**PSMD14, 26S proteasome non-ATPase regulatory subunit 14, Sus scrofa**

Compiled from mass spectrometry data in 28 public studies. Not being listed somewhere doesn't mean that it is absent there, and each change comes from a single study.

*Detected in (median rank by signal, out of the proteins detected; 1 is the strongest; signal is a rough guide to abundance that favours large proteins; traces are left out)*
- pancreatic ductal organoids: no. 770 of 8300 (1 study)
- IPEC-J2 cells: no. 400 of 2000 (1 study)
- artery: no. 440 of 2100 (1 study)
- endometrium: no. 900 of 5100 (1 study)
- liver: no. 990 of 5600 (1 study)
- pancreas: no. 1100 of 6500 (2 studies, 930 to 1200)
- lung: no. 760 of 2800 (2 studies, 440 to 1100)
- skeletal muscle: no. 830 of 3000 (1 study)
- left ventricle: no. 1100 of 5000 (1 study)
- IPEC-J2 cells (Sus scrofa with Salmonella enterica): no. 710 of 2100 (1 study)
- longissimus dorsi muscle: no. 1200 of 5100 (1 study)
- left atrium: no. 1200 of 5200 (1 study)
- right ventricle: no. 1200 of 5000 (1 study)
- peripheral blood mononuclear cells: no. 880 of 2800 (1 study)
- right atrium: no. 1200 of 5200 (1 study)
- airway leukocytes: no. 840 of 2400 (1 study)
- lung lower lobe: no. 1100 of 3200 (1 study)
- stomach fundus: no. 960 of 2400 (1 study)
- lung upper lobe: no. 1100 of 2900 (1 study)
- sperm: no. 910 of 1800 (1 study)
- heart: no. 810 of 1400 (1 study)
- anterior pituitary cells: no. 1800 of 6400 (1 study)
- heart left ventricle: no. 1300 of 3500 (1 study)
- cerebral cortex: no. 1600 of 4600 (1 study)
- proximal colon: no. 1400 of 3500 (1 study)
- heart: no. 1100 of 2400 (1 study)
- breast: no. 1100 of 2200 (1 study)
- granulosa cells: no. 1400 of 3700 (2 studies, 1300 to 1600)
- ileum: no. 1400 of 3300 (1 study)
- distal colon: no. 1400 of 3200 (1 study)
- caudate nucleus: no. 1800 of 5100 (1 study)
- lung: no. 1700 of 4200 (2 studies, 830 to 2600)
- sperm: no. 1100 of 1700 (1 study)
- duodenum: no. 1800 of 3500 (1 study)
- jejunum: no. 1800 of 3500 (1 study)
- kidney: no. 1800 of 3300 (1 study)

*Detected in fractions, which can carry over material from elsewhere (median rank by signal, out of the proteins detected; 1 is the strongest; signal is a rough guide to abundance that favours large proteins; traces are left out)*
- artery, decellularized extracellular matrix: no. 450 of 2400 (1 study)
- liver, microsomes: no. 420 of 1600 (1 study)

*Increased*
- 6 months vs 0 months old, large-body Lijiang pigs — longissimus dorsi muscle of large-body Lijiang pigs — 1.6× (n=3)
- 6 months vs 0 months old, small-body Lijiang pigs — longissimus dorsi muscle of small-body Lijiang pigs — 1.8× (n=3)